## Mouse heart polar metabolites at ZT23 after daytime versus nighttime restricted feeding (HILIC negative mode)

Male C57BL/6 mice were given food only in the light phase (ZT0-12, an unnatural time for a nocturnal animal) or only in the dark phase (ZT12-24) for three weeks. Hearts were collected at ZT23, when night-fed mice are near the end of their feeding window and day-fed mice have fasted for about eleven hours. The project studies how feeding time affects metabolites of the hexosamine biosynthetic pathway, which supplies UDP-GlcNAc for protein O-GlcNAcylation.

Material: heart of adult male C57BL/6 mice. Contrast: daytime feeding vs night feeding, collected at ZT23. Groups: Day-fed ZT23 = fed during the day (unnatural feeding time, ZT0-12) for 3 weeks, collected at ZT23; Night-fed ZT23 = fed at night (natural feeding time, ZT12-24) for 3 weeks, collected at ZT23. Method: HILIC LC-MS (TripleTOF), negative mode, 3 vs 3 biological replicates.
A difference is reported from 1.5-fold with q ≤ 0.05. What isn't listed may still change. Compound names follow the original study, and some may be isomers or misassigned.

Of 71 compounds compared, 1 was higher and 2 lower in “Day-fed ZT23” than in “Night-fed ZT23”.

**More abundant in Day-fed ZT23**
• Ribose 5-phosphate; 1.7×

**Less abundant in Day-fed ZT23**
• Phenylpyruvic acid; 11×
• Glutaric acid; 2.4×

Phenylpyruvic acid is the largest change and is lower in day-fed hearts.